# Nos2 (Nitric oxide synthase, inducible) in Mus musculus [P29477]

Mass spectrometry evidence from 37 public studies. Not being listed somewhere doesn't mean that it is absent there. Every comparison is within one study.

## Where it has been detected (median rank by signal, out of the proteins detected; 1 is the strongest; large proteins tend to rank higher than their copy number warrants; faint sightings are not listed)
spinal cord macrophages  no. 1100 of 8400 (1 study)
ileum  no. 1100 of 6100 (1 study)
colon epithelial cells  no. 1300 of 7300 (2 studies, 1100 to 1600)
kidney abscess (Mus musculus with Staphylococcus aureus)  no. 730 of 2100 (1 study)
small intestine epithelium  no. 1100 of 4900 (1 study)
RAW264.7 cells  no. 1000 of 3000 (2 studies, 680 to 1400)
cecal submucosal edema  no. 1200 of 2100 (1 study)
colon (Mus musculus with Citrobacter rodentium)  no. 2100 of 4700 (1 study)
lung tumor  no. 2400 of 5500 (1 study)
colon epithelium (Mus musculus with Citrobacter rodentium)  no. 2700 of 6300 (1 study)
small intestine  no. 3200 of 6900 (1 study)
activated splenocytes  no. 3200 of 5000 (1 study)
colon  no. 4300 of 8200 (4 studies, 2500 to 6000)
intestinal epithelial cells  no. 4200 of 7300 (1 study)
ovary  no. 5100 of 7900 (1 study)

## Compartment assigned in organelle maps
nucleus (UniProt gives cytoplasm and cytosol)  RAW264.7 cells
cytosol  RAW264.7 cells

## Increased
Compound 27 Elovl1 inhibitor (5 days) vs vehicle — cytoplasmic fraction of bone marrow cells from INR leukemic mice co-cultured with bone marrow endothelial cells — 3.2x (n=3)
LPS (6 h) vs untreated, wild type — bone marrow-derived macrophages from mice — 11x (n=3)
LPS vs untreated — bone marrow-derived macrophages of C57BL/6 mice differentiated in culture with CSF1 — quantified only in LPS (n=3)
LPS (10 ng/ml, 24 h) vs untreated — bone marrow-derived macrophages differentiated in vitro with M-CSF from C57BL/6J mice — 13x (n=4)
Spg11 knockout vs wild type, both after LPS priming and intracellular LPS — 20,000×g organelle pellet of bone marrow-derived macrophages from mice — 1.8x (n=4)
DSS colitis day 10 vs healthy — decellularized extracellular matrix of colon from mice — 5.1x (n=5)
wild-type C. rodentium-attached cells (6 dpi) vs uninfected — EpCAM+ colonic epithelial cells sorted from distal colon of C57BL/6 mice — 6.8x (n=3)
CRM12 C. rodentium-attached cells (6 dpi) vs uninfected — EpCAM+ colonic epithelial cells sorted from distal colon of C57BL/6 mice — 2.8x (n=3)
treated vs untreated — distal colon of mice — 6.6x (n=8)
LPS (6 h) vs untreated, in MARCKS knockout cells — immortalized mouse macrophages with CRISPR MARCKS knockout — quantified only in KO LPS 6 h (n=3)
LPS (24 h) vs untreated, in MARCKS knockout cells — immortalized mouse macrophages with CRISPR MARCKS knockout — quantified only in KO LPS 24 h (n=3)
wild-type Citrobacter rodentium infection vs uninfected — intestinal epithelial cells isolated from the colon of mice — 5.5x (n=2)
infection with Citrobacter rodentium lacking Map and EspF vs uninfected — intestinal epithelial cells isolated from the colon of mice — 3.2x (n=2)
LPS (100 ng/ml, 24 h) vs untrained — macrophages differentiated in culture from mouse Hoxb8 progenitors with M-CSF — 4.7x (n=4)
treated vs untreated — proximal colon of mice — 7.7x (n=8)
IFN-γ and LPS (24 h) vs untreated — mouse RAW264.7 macrophage cell line — 30x (n=3, technical repeats)
IFN-γ activation vs resting — phagosomes isolated from RAW264.7 mouse macrophages — 37x (n=3)
LPS vs untreated, in ROSA control knockout cells — RAW264.7-Dox-Cas9 mouse macrophage cells with Cas9 induced by doxycycline — 10x (n=3)
LPS (24 h) vs untreated — mouse RAW 264.7 macrophage cells — 2.9x (n=3)

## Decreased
dexamethasone with LPS vs LPS alone — bone marrow-derived macrophages of C57BL/6 mice differentiated in culture with CSF1 — 2.9x (n=3)
CpdA with LPS vs LPS alone — bone marrow-derived macrophages of C57BL/6 mice differentiated in culture with CSF1 — 4.7x (n=3)
LPS plus dexamethasone vs LPS alone (24 h) — bone marrow-derived macrophages differentiated in vitro with M-CSF from C57BL/6J mice — 4.5x (n=4)
C. rodentium-attached vs non-attached cells, wild-type infection at 6 dpi — EpCAM+ colonic epithelial cells sorted from distal colon of C57BL/6 mice — 2.1x (n=3)
C. rodentium-attached vs non-attached cells, CRM12 infection at 6 dpi — EpCAM+ colonic epithelial cells sorted from distal colon of C57BL/6 mice — 1.6x (n=3)
Kdm5b knockout pool vs wild type, both with LPS for 24 h — immortalized adult-derived mouse microglial (IMG) cells — 2x (n=3)
norbergenin (50 µM, 1 h) pretreatment before LPS vs LPS alone — immortalized bone marrow-derived macrophages (iBMDMs) from mouse — quantified only in LPS (n=4)
Jing Guan Fang extract plus LPS vs LPS alone — mouse RAW 264.7 macrophage cells — 2.1x (n=3)
IRE1 knockout vs wild type — murine T cells — 1.9x (n=3)

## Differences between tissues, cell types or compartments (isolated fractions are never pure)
FnBPA5-positive vs FnBPA5-negative regions — Salmonella-infected cecal mucosa of adult C57BL/6 mice, laser-capture microdissected, day 3 after infection — 3.2x higher (n=4)
cTECs vs mTECs — Mus musculus — 2.6x lower (n=3)
villi vs crypts, both pair-fed — Mus musculus — quantified only in Villi pair-fed (n=7)
abscess vs cortex, 4 days post infection — Mus musculus — quantified only in Abscess 4 dpi (n=3)